# Persistent organic pollutants in human visceral (omental) adipose tissue from adolescents with severe obesity

Omental fat was collected during bariatric surgery in adolescents with severe obesity. It was analysed by targeted gas chromatography with high-resolution mass spectrometry for a panel of lipophilic persistent organic pollutants: dioxins, organochlorine pesticides and their breakdown products, polychlorinated biphenyls (PCBs) and polybrominated diphenyl ether (PBDE) flame retardants. These compounds are not made by the body. They enter through diet and the environment and tend to build up in fat.

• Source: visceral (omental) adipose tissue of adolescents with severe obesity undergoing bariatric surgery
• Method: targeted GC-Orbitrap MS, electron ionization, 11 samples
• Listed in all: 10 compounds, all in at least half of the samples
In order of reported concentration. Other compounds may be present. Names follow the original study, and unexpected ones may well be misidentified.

Rank	Molecule	Found in
1	p,p'-DDE	11/11
2	PBDE 47	11/11
3	PBDE 154	11/11
4	Hexachlorobenzene	10/11
5	PBDE 100	9/11
6	trans-Nonachlor	9/11
7	PCB 28	11/11
8	PCB 153	10/11
9	PBDE 99	6/11
10	PBDE 28	6/11

p,p'-DDE, the persistent breakdown product of the insecticide DDT, and the flame retardant PBDE 47 lead this list. Both are among the most commonly detected pollutants in human fat. Only compounds on the targeted panel were measured, so the ranking covers that panel only.